A0A2K5TNH7 Myosin light chain 6, Macaca fascicularis

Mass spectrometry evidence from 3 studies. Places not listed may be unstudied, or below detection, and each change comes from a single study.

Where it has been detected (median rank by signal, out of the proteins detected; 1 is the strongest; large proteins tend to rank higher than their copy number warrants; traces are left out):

- cerebral cortex — #800 of 5300 (1 study)
- spinal cord — #1000 of 5200 (1 study)
- sperm — #1000 of 1500 (1 study)

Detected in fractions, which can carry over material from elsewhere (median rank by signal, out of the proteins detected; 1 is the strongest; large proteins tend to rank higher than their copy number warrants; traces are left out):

- cerebral cortex, synaptosomes — #540 of 7900 (1 study)